**LPE 18:1_0:0**

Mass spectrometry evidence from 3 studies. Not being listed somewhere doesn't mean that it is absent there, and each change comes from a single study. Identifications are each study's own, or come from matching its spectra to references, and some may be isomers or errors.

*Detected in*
* blood plasma (Homo sapiens) | 2 studies
* blood serum (Homo sapiens) | 1 study
* blood plasma (Mus musculus) | 1 study

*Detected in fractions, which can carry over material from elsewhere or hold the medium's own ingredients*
* platelets, platelet releasate (Homo sapiens) | 1 study